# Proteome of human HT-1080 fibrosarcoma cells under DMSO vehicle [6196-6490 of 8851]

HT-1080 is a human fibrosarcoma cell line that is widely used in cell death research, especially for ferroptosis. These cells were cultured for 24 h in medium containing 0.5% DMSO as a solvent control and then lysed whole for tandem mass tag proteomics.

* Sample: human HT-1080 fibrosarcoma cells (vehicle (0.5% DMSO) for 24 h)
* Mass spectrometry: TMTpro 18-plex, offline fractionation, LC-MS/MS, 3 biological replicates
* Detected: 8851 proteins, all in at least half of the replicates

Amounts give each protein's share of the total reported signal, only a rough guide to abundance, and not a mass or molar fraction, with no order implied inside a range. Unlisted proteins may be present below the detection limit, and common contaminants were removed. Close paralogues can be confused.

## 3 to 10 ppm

| symbol | accession | protein |
| --- | --- | --- |
| A0A087WZ62 | A0A087WZ62 | readthrough, Mannosyltransferase |
| ABCD1 | P33897 | ATP-binding cassette sub-family D member 1 |
| ACD | A0A8Q3SHY1 | Isoform of Q96AP0, ACD shelterin complex subunit and telomerase recruitment factor |
| ACOT11 | Q8WXI4 | Acyl-coenzyme A thioesterase 11 |
| ACTMAP | Q5BKX5 | Actin maturation protease |
| ADCY6 | O43306 | Adenylate cyclase type 6 |
| ADGRG1 | Q9Y653 | Adhesion G-protein coupled receptor G1 |
| AGAP2 | Q99490 | Arf-GAP with GTPase, ANK repeat and PH domain-containing protein 2 |
| AGTPBP1 | J3KNS1 | Isoform of Q9UPW5, tubulin-glutamate carboxypeptidase |
| AHR | P35869 | Aryl hydrocarbon receptor |
| AKT3 | Q9Y243 | RAC-gamma serine/threonine-protein kinase |
| ALDH6A1 | Q02252 | Methylmalonate-semialdehyde/malonate-semialdehyde dehydrogenase [acylating], mitochondrial |
| ALG14 | Q96F25 | UDP-N-acetylglucosamine transferase subunit ALG14 |
| ALKBH1 | Q13686 | Nucleic acid dioxygenase ALKBH1 |
| ALPK1 | Q96QP1 | Alpha-protein kinase 1 |
| AMMECR1L | Q6DCA0 | AMMECR1-like protein |
| ANKRD1 | Q15327 | Ankyrin repeat domain-containing protein 1 |
| ANKRD16 | Q6P6B7 | Ankyrin repeat domain-containing protein 16 |
| ARG1 | P05089 | Arginase-1 |
| ARL14EP | Q8N8R7 | ARL14 effector protein |
| ARMCX2 | Q7L311 | Armadillo repeat-containing X-linked protein 2 |
| ARSB | P15848 | Arylsulfatase B |
| ASDURF | L0R819 | ASNSD1 upstream open reading frame protein |
| ATF6B | Q99941 | Cyclic AMP-dependent transcription factor ATF-6 beta |
| ATP6V0D2 | Q8N8Y2 | V-type proton ATPase subunit d 2 |
| ATRAID | Q6UW56 | All-trans retinoic acid-induced differentiation factor |
| B4GALNT1 | Q00973 | Beta-1,4 N-acetylgalactosaminyltransferase 1 |
| BACE2 | Q9Y5Z0 | Beta-secretase 2 |
| BAP1 | Q92560 | Ubiquitin carboxyl-terminal hydrolase BAP1 |
| BCORL1 | Q5H9F3 | BCL-6 corepressor-like protein 1 |
| BICRA | Q9NZM4 | BRD4-interacting chromatin-remodeling complex-associated protein |
| BNIP3 | Q12983 | BCL2/adenovirus E1B 19 kDa protein-interacting protein 3 |
| C1orf174 | Q8IYL3 | UPF0688 protein C1orf174 |
| C2CD2 | Q9Y426 | C2 domain-containing protein 2 |
| CAMKK2 | Q96RR4 | Calcium/calmodulin-dependent protein kinase kinase 2 |
| CAND2 | O75155 | Cullin-associated NEDD8-dissociated protein 2 |
| CASP7 | P55210 | Caspase-7 |
| CBR4 | Q8N4T8 | 3-oxoacyl-[acyl-carrier-protein] reductase |
| CCDC102A | Q96A19 | Coiled-coil domain-containing protein 102A |
| CCDC167 | Q9P0B6 | Coiled-coil domain-containing protein 167 |
| CCDC71 | Q8IV32 | Coiled-coil domain-containing protein 71 |
| CD22 | P20273 | B-cell receptor CD22 |
| CDC42EP3 | Q9UKI2 | Cdc42 effector protein 3 |
| CEMIP | Q8WUJ3 | Cell migration-inducing and hyaluronan-binding protein |
| CEP83 | Q9Y592 | Centrosomal protein of 83 kDa |
| CHAC2 | Q8WUX2 | Glutathione-specific gamma-glutamylcyclotransferase 2 |
| CINP | H0YN33 | Isoform of Q9BW66, Cyclin dependent kinase 2 interacting protein |
| CLCN6 | P51797 | H(+)/Cl(-) exchange transporter 6 |
| CLIC3 | O95833 | Chloride intracellular channel protein 3 |
| CLP1 | Q92989 | Polyribonucleotide 5'-hydroxyl-kinase Clp1 |
| CNTLN | Q9NXG0 | Centlein |
| CNTROB | Q8N137 | Centrobin |
| COL2A1 | P02458 | Collagen alpha-1(II) chain |
| COL5A1 | P20908 | Collagen alpha-1(V) chain |
| COQ7 | Q99807 | NADPH-dependent 3-demethoxyubiquinone 3-hydroxylase, mitochondrial |
| COX18 | B7ZL88 | Isoform of Q8N8Q8, COX18 protein |
| CRACD | A0A2R8Y6P1 | Isoform of Q6ZU35, Capping protein inhibiting regulator of actin dynamics |
| CRADD | P78560 | Death domain-containing protein CRADD |
| DDX11 | Q96FC9 | ATP-dependent DNA helicase DDX11 |
| DENND11 | A4D1U4 | DENN domain-containing protein 11 |
| DENND2B | P78524 | DENN domain-containing protein 2B |
| DENND4B | O75064 | DENN domain-containing protein 4B |
| DGKZ | Q13574 | Diacylglycerol kinase zeta |
| DMAC2L | Q99766 | ATP synthase subunit s, mitochondrial |
| DMXL2 | H0YLM8 | Isoform of Q8TDJ6, Dmx like 2 |
| DOCK11 | A6NIW2 | Isoform of Q5JSL3, Dedicator of cytokinesis 11 |
| DSN1 | Q9H410 | Kinetochore-associated protein DSN1 homolog |
| DUS1L | Q6P1R4 | tRNA-dihydrouridine(16/17) synthase [NAD(P)(+)]-like |
| DXO | O77932 | Decapping and exoribonuclease protein |
| DYRK1A | Q13627 | Dual specificity tyrosine-phosphorylation-regulated kinase 1A |
| ELK1 | P19419 | ETS domain-containing protein Elk-1 |
| EMSY | Q7Z589 | BRCA2-interacting transcriptional repressor EMSY |
| ENO3 | P13929 | Beta-enolase |
| ERF | P50548 | ETS domain-containing transcription factor ERF |
| EVI5L | Q96CN4 | EVI5-like protein |
| FAAP100 | Q0VG06 | Fanconi anemia core complex-associated protein 100 |
| FADS3 | Q9Y5Q0 | Fatty acid desaturase 3 |
| FAM118A | Q9NWS6 | Protein FAM118A |
| FAM200C | Q8IZ13 | Protein FAM200C |
| FANCA | O15360 | Fanconi anemia group A protein |
| FLCN | Q8NFG4 | Folliculin |
| FRMPD3 | Q5JV73 | FERM and PDZ domain-containing protein 3 |
| GAB1 | Q13480 | GRB2-associated-binding protein 1 |
| GALNT10 | Q86SR1 | Polypeptide N-acetylgalactosaminyltransferase 10 |
| GAMT | Q14353 | Guanidinoacetate N-methyltransferase |
| GGT1 | P19440 | Glutathione hydrolase 1 proenzyme |
| GGT7 | Q9UJ14 | Glutathione hydrolase 7 |
| GINS2 | Q9Y248 | DNA replication complex GINS protein PSF2 |
| GLIPR2 | Q9H4G4 | Golgi-associated plant pathogenesis-related protein 1 |
| GLUL | A0A2R8YDT1 | Isoform of P15104, Glutamine synthetase |
| GPATCH2L | Q9NWQ4 | G patch domain-containing protein 2-like |
| GPC6 | Q9Y625 | Glypican-6 |
| GPRASP2 | Q96D09 | G-protein coupled receptor-associated sorting protein 2 |
| GRK6 | P43250 | G protein-coupled receptor kinase 6 |
| GSKIP | Q9P0R6 | GSK3B-interacting protein |
| GSTM2 | P28161 | Glutathione S-transferase Mu 2 |
| HGSNAT | Q68CP4 | Heparan-alpha-glucosaminide N-acetyltransferase |
| HIGD1A | C9JNU6 | Isoform of Q9Y241, HIG1 hypoxia inducible domain family member 1A |
| HYAL2 | Q12891 | Hyaluronidase-2 |
| IFT20 | Q8IY31 | Intraflagellar transport protein 20 homolog |
| IFT56 | A0AVF1 | Intraflagellar transport protein 56 |
| IFT88 | Q13099 | Intraflagellar transport protein 88 homolog |
| IGF2 | P01344 | Insulin-like growth factor 2 |
| IL11 | P20809 | Interleukin-11 |
| IL17RA | Q96F46 | Interleukin-17 receptor A |
| IPPK | Q9H8X2 | Inositol-pentakisphosphate 2-kinase |
| IRAK2 | O43187 | Interleukin-1 receptor-associated kinase-like 2 |
| IRS2 | Q9Y4H2 | Insulin receptor substrate 2 |
| ITPRIPL2 | Q3MIP1 | Inositol 1,4,5-trisphosphate receptor-interacting protein-like 2 |
| JADE2 | G3XAA4 | Isoform of Q9NQC1, Jade family PHD finger 2 |
| JDP2 | Q8WYK2 | Jun dimerization protein 2 |
| KATNAL1 | Q9BW62 | Katanin p60 ATPase-containing subunit A-like 1 |
| KBTBD6 | Q86V97 | Kelch repeat and BTB domain-containing protein 6 |
| KIAA0586 | A0A494C171 | Isoform of Q9BVV6, KIAA0586 |
| KIAA0753 | Q2KHM9 | Protein moonraker |
| KIF18B | Q86Y91 | Kinesin-like protein KIF18B |
| KIFAP3 | Q92845 | Kinesin-associated protein 3 |
| KIZ | Q2M2Z5 | Centrosomal protein kizuna |
| KLHL21 | Q9UJP4 | Kelch-like protein 21 |
| KLHL26 | Q53HC5 | Kelch-like protein 26 |
| KLHL7 | Q8IXQ5 | Kelch-like protein 7 |
| KLHL9 | Q9P2J3 | Kelch-like protein 9 |
| KMT5A | Q9NQR1 | N-lysine methyltransferase KMT5A |
| LIAS | O43766 | Lipoyl synthase, mitochondrial |
| LMCD1 | Q9NZU5 | LIM and cysteine-rich domains protein 1 |
| LRCH2 | Q5VUJ6 | Leucine-rich repeat and calponin homology domain-containing protein 2 |
| LRIG1 | Q96JA1 | Leucine-rich repeats and immunoglobulin-like domains protein 1 |
| LTO1 | B4DFA5 | Isoform of Q8WV07, LTO1 maturation factor of ABCE1 |
| LYRM1 | O43325 | LYR motif-containing protein 1 |
| MAD2L1BP | Q15013 | MAD2L1-binding protein |
| MAN2C1 | Q9NTJ4 | Alpha-mannosidase 2C1 |
| MANBAL | Q9NQG1 | Protein MANBAL |
| MAP9 | Q49MG5 | Microtubule-associated protein 9 |
| MAPK8 | P45983 | Mitogen-activated protein kinase 8 |
| MAPKBP1 | O60336 | Mitogen-activated protein kinase-binding protein 1 |
| MAST2 | Q6P0Q8 | Microtubule-associated serine/threonine-protein kinase 2 |
| MBIP | Q9NS73 | MAP3K12-binding inhibitory protein 1 |
| MBTPS1 | Q14703 | Membrane-bound transcription factor site-1 protease |
| MED11 | Q9P086 | Mediator of RNA polymerase II transcription subunit 11 |
| MEF2A | Q02078 | Myocyte-specific enhancer factor 2A |
| MELK | Q14680 | Maternal embryonic leucine zipper kinase |
| METTL17 | Q9H7H0 | Ribosome assembly protein METTL17, mitochondrial |
| METTL2A | Q96IZ6 | tRNA N(3)-cytidine methyltransferase METTL2A |
| MICU3 | Q86XE3 | Calcium uptake protein 3, mitochondrial |
| MKRN1 | Q9UHC7 | E3 ubiquitin-protein ligase makorin-1 |
| MRM2 | Q9UI43 | rRNA methyltransferase 2, mitochondrial |
| MSRB2 | Q9Y3D2 | Methionine-R-sulfoxide reductase B2, mitochondrial |
| MTMR10 | Q9NXD2 | Myotubularin-related protein 10 |
| MUTYH | Q9UIF7 | Adenine DNA glycosylase |
| MYO9A | B2RTY4 | Unconventional myosin-IXa |
| NAT1 | P18440 | Arylamine N-acetyltransferase 1 |
| NBR1 | Q14596 | Next to BRCA1 gene 1 protein |
| NCKIPSD | Q9NZQ3 | NCK-interacting protein with SH3 domain |
| NCOA6 | Q14686 | Nuclear receptor coactivator 6 |
| NEK2 | P51955 | Serine/threonine-protein kinase Nek2 |
| NEU3 | Q9UQ49 | Sialidase-3 |
| NHEJ1 | H7C0G7 | Isoform of Q9H9Q4, Non-homologous end joining factor 1 |
| NID1 | P14543 | Nidogen-1 |
| NKAPD1 | Q6ZUT1 | Uncharacterized protein NKAPD1 |
| NOMO2 | Q5JPE7 | BOS complex subunit NOMO2 |
| NOS1AP | O75052 | Carboxyl-terminal PDZ ligand of neuronal nitric oxide synthase protein |
| NR2C2 | P49116 | Nuclear receptor subfamily 2 group C member 2 |
| NRCAM | Q92823 | Neuronal cell adhesion molecule |
| ODF2 | A0A8J8YVX4 | Isoform of Q5BJF6, Outer dense fiber of sperm tails 2 |
| OIP5 | O43482 | Protein Mis18-beta |
| OSBPL10 | Q9BXB5 | Oxysterol-binding protein-related protein 10 |
| OXLD1 | Q5BKU9 | Oxidoreductase-like domain-containing protein 1 |
| PABIR2 | Q7Z309 | PABIR family member 2 |
| PAXIP1 | Q6ZW49 | PAX-interacting protein 1 |
| PDK3 | Q15120 | [Pyruvate dehydrogenase (acetyl-transferring)] kinase isozyme 3, mitochondrial |
| PHAF1 | Q9BSU1 | Phagosome assembly factor 1 |
| PHKA2 | P46019 | Phosphorylase b kinase regulatory subunit alpha, liver isoform |
| PIGQ | Q9BRB3 | Phosphatidylinositol N-acetylglucosaminyltransferase subunit Q |
| PNKD | Q8N490 | Probable thioesterase PNKD |
| PNPLA4 | P41247 | Patatin-like phospholipase domain-containing protein 4 |
| POLE2 | P56282 | DNA polymerase epsilon subunit 2 |
| POLR3G | O15318 | DNA-directed RNA polymerase III subunit RPC7 |
| POLR3H | Q9Y535 | DNA-directed RNA polymerase III subunit RPC8 |
| PRELID3B | Q9Y3B1 | PRELI domain containing protein 3B |
| PRKAB2 | O43741 | 5'-AMP-activated protein kinase subunit beta-2 |
| PSMB10 | P40306 | Proteasome subunit beta type-10 |
| PTGES | O14684 | Prostaglandin E synthase |
| PTPRD | P23468 | Receptor-type tyrosine-protein phosphatase delta |
| PTS | Q03393 | 6-pyruvoyl tetrahydrobiopterin synthase |
| PXDN | Q92626 | Peroxidasin homolog |
| QRICH1 | Q2TAL8 | Transcriptional regulator QRICH1 |
| R3HDM2 | B5MCU0 | Isoform of Q9Y2K5, R3H domain containing 2 |
| RBM38 | Q9H0Z9 | RNA-binding protein 38 |
| RBM41 | Q96IZ5 | RNA-binding protein 41 |
| RCAN1 | P53805 | Calcipressin-1 |
| RCCD1 | A6NED2 | RCC1 domain-containing protein 1 |
| RESF1 | Q9HCM1 | Retroelement silencing factor 1 |
| RFWD3 | Q6PCD5 | E3 ubiquitin-protein ligase RFWD3 |
| RHBDD2 | Q6NTF9 | Rhomboid domain-containing protein 2 |
| RHBDD3 | Q9Y3P4 | Rhomboid domain-containing protein 3 |
| RMI2 | Q96E14 | RecQ-mediated genome instability protein 2 |
| RNASEH1 | O60930 | Ribonuclease H1 |
| RNF141 | Q8WVD5 | RING finger protein 141 |
| RNF145 | Q96MT1 | RING finger protein 145 |
| RNF187 | Q5TA31 | E3 ubiquitin-protein ligase RNF187 |
| RNF6 | Q9Y252 | E3 ubiquitin-protein ligase RNF6 |
| RUSC2 | Q8N2Y8 | AP-4 complex accessory subunit RUSC2 |
| RWDD3 | Q9Y3V2 | RWD domain-containing protein 3 |
| SAMD9L | Q8IVG5 | Sterile alpha motif domain-containing protein 9-like |
| SCAND1 | P57086 | SCAN domain-containing protein 1 |
| SCARB1 | Q8WTV0 | Scavenger receptor class B member 1 |
| SCLT1 | Q96NL6 | Sodium channel and clathrin linker 1 |
| SCOC | A0A0C4DGB0 | Isoform of Q9UIL1, Short coiled-coil protein |
| SEL1L3 | Q68CR1 | Protein sel-1 homolog 3 |
| SELENOI | Q9C0D9 | Ethanolaminephosphotransferase 1 |
| SEMA3C | Q99985 | Semaphorin-3C |
| SENP2 | Q9HC62 | Sentrin-specific protease 2 |
| SESTD1 | Q86VW0 | SEC14 domain and spectrin repeat-containing protein 1 |
| SEZ6L2 | A0A087WYL5 | Isoform of Q6UXD5, Seizure related 6 homolog like 2 |
| SGTB | Q96EQ0 | Small glutamine-rich tetratricopeptide repeat-containing protein beta |
| SH3BP5 | O60239 | SH3 domain-binding protein 5 |
| SH3RF1 | Q7Z6J0 | E3 ubiquitin-protein ligase SH3RF1 |
| SHFL | Q9NUL5 | Shiftless antiviral inhibitor of ribosomal frameshifting protein |
| SHPK | Q9UHJ6 | Sedoheptulokinase |
| SIRT5 | Q9NXA8 | NAD-dependent protein deacylase sirtuin-5, mitochondrial |
| SLC26A6 | Q9BXS9 | Solute carrier family 26 member 6 |
| SLC39A11 | Q8N1S5 | Zinc transporter ZIP11 |
| SLX4 | Q8IY92 | Structure-specific endonuclease subunit SLX4 |
| SNX7 | Q9UNH6 | Sorting nexin-7 |
| SPRYD3 | F8VWW7 | Isoform of Q8NCJ5, SPRY domain containing 3 |
| STAMBPL1 | Q96FJ0 | AMSH-like protease |
| STARD3 | J3QLM1 | Isoform of Q14849, StAR related lipid transfer domain containing 3 |
| STEAP1 | Q9UHE8 | STEAP1 protein |
| STEAP2 | Q8NFT2 | Metalloreductase STEAP2 |
| STK17A | Q9UEE5 | Serine/threonine-protein kinase 17A |
| STX2 | P32856 | Syntaxin-2 |
| STYX | Q8WUJ0 | Serine/threonine/tyrosine-interacting protein |
| SUFU | Q9UMX1 | Suppressor of fused homolog |
| SUSD5 | O60279 | Sushi domain-containing protein 5 |
| SYCE1 | Q8N0S2 | Synaptonemal complex central element protein 1 |
| SYF2 | O95926 | Pre-mRNA-splicing factor SYF2 |
| SZT2 | Q5T011 | KICSTOR complex protein SZT2 |
| TAF8 | A0A8I5QL44 | Isoform of Q7Z7C8, Transcription initiation factor TFIID subunit 8 |
| TANC2 | A0A8I5KXR5 | Isoform of Q9HCD6, Tetratricopeptide repeat, ankyrin repeat and coiled-coil containing 2 |
| TANK | Q92844 | TRAF family member-associated NF-kappa-B activator |
| TAPBPL | Q9BX59 | Tapasin-related protein |
| TCEAL1 | Q15170 | Transcription elongation factor A protein-like 1 |
| TEDC1 | Q86SX3 | Tubulin epsilon and delta complex protein 1 |
| TET2 | E7EQS8 | Isoform of Q6N021, Methylcytosine dioxygenase TET |
| TICRR | Q7Z2Z1 | Treslin |
| TLCD3A | Q8TBR7 | TLC domain-containing protein 3A |
| TMEM104 | Q8NE00 | Transmembrane protein 104 |
| TMEM50B | P56557 | Transmembrane protein 50B |
| TMEM62 | Q0P6H9 | Transmembrane protein 62 |
| TMEM63A | O94886 | Mechanosensitive cation channel TMEM63A |
| TMPPE | Q6ZT21 | Transmembrane protein with metallophosphoesterase domain |
| TNFAIP2 | Q03169 | Tumor necrosis factor alpha-induced protein 2 |
| TOM1L1 | O75674 | TOM1-like protein 1 |
| TOX2 | Q96NM4 | TOX high mobility group box family member 2 |
| TPGS1 | Q6ZTW0 | Tubulin polyglutamylase complex subunit 1 |
| TRAPPC2 | P0DI81 | Trafficking protein particle complex subunit 2 |
| TRIM36 | Q9NQ86 | E3 ubiquitin-protein ligase TRIM36 |
| TRIM4 | Q9C037 | E3 ubiquitin-protein ligase TRIM4 |
| TRIM41 | Q8WV44 | E3 ubiquitin-protein ligase TRIM41 |
| TRMT61B | Q9BVS5 | tRNA (adenine(58)-N(1))-methyltransferase, mitochondrial |
| TTC21B | A0A7P0T8P4 | Isoform of Q7Z4L5, Tetratricopeptide repeat domain 21B |
| TUSC1 | Q2TAM9 | Tumor suppressor candidate gene 1 protein |
| TYK2 | P29597 | Non-receptor tyrosine-protein kinase TYK2 |
| TYSND1 | Q2T9J0 | Peroxisomal leader peptide-processing protease |
| UQCC4 | Q4G0I0 | Ubiquinol-cytochrome c reductase complex assembly factor 4 |
| USP26 | Q9BXU7 | Ubiquitin carboxyl-terminal hydrolase 26 |
| UVRAG | Q9P2Y5 | UV radiation resistance-associated gene protein |
| VEGFC | P49767 | Vascular endothelial growth factor C |
| VEZF1 | Q14119 | Vascular endothelial zinc finger 1 |
| VMA22 | Q96NT0 | Vacuolar ATPase assembly protein VMA22 |
| VPS37A | Q8NEZ2 | Vacuolar protein sorting-associated protein 37A |
| VRK3 | Q8IV63 | Serine/threonine-protein kinase VRK3 |
| WDR47 | O94967 | WD repeat-containing protein 47 |
| WDR7 | Q9Y4E6 | WD repeat-containing protein 7 |
| WDR73 | Q6P4I2 | Integrator complex assembly factor WDR73 |
| WIPI2 | Q9Y4P8 | WD repeat domain phosphoinositide-interacting protein 2 |
| XYLB | A0A3B3IRM4 | Isoform of O75191, Xylulose kinase |
| YPEL5 | P62699 | Protein yippee-like 5 |
| YTHDF1 | Q9BYJ9 | YTH domain-containing family protein 1 |
| ZBED4 | O75132 | Zinc finger BED domain-containing protein 4 |
| ZBTB10 | Q96DT7 | Zinc finger and BTB domain-containing protein 10 |
| ZBTB14 | O43829 | Zinc finger and BTB domain-containing protein 14 |
| ZBTB2 | Q8N680 | Zinc finger and BTB domain-containing protein 2 |
| ZBTB24 | O43167 | Zinc finger and BTB domain-containing protein 24 |
| ZBTB4 | Q9P1Z0 | Zinc finger and BTB domain-containing protein 4 |
| ZC3H8 | Q8N5P1 | Zinc finger CCCH domain-containing protein 8 |
| ZCCHC4 | Q9H5U6 | rRNA N(6)-adenosine-methyltransferase ZCCHC4 |
| ZMIZ2 | Q8NF64 | Zinc finger MIZ domain-containing protein 2 |
| ZNF195 | A0A087WT67 | Isoform of O14628, Zinc finger protein 195 |
| ZNF280D | Q6N043 | Zinc finger protein 280D |
| ZNF414 | Q96IQ9 | Zinc finger protein 414 |
| ZNF428 | M0QXZ5 | Isoform of Q96B54, Zinc finger protein 428 |
| ZNF511 | Q8NB15 | Zinc finger protein 511 |
| ZNF521 | Q96K83 | Zinc finger protein 521 |
| ZNG1B | Q8IUF1 | Zinc-regulated GTPase metalloprotein activator 1B |